SNTB2 protein (SNTB2) in Bos taurus

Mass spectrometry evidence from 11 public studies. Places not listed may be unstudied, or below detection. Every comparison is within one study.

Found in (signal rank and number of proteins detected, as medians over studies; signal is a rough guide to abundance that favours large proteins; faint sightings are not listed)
  submandibular gland [rank 710 of 3100 (1 study)]
  kidney [rank 1100 of 5200 (1 study)]
  anterior pituitary [rank 1600 of 3800 (1 study)]
  arcuate nucleus [rank 2000 of 4300 (1 study)]
  cumulus cells [rank 1500 of 2100 (1 study)]
  testis [rank 2200 of 4400 (1 study)]
  rumen epithelium [rank 2100 of 3000 (1 study)]
  granulosa cells [rank 2600 of 4100 (1 study)]
  myoblasts [rank 2900 of 4800 (1 study)]

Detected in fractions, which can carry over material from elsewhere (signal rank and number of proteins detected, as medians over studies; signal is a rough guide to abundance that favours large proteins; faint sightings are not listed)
  oviduct, decellularized extracellular matrix [rank 530 of 2500 (1 study)]
  heart, mitochondria [rank 890 of 3500 (1 study)]

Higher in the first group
  conventional differentiation medium vs undifferentiated myoblasts in myoblast medium [primary bovine myoblast lines derived from skeletal muscle and expanded in culture]: 1.8-fold (n=2)